# MRPL34 Large ribosomal subunit protein bL34m in Sus scrofa

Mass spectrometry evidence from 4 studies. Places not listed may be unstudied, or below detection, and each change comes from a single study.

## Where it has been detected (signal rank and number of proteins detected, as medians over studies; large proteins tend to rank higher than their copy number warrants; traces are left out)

* cecum	no. 1600 of 3500 (1 study)
* ileum	no. 1900 of 3300 (1 study)
* pancreatic ductal organoids	no. 3200 of 8300 (1 study)
* pancreas	no. 3200 of 6900 (1 study)
* pituitary gland	no. 4200 of 6400 (1 study)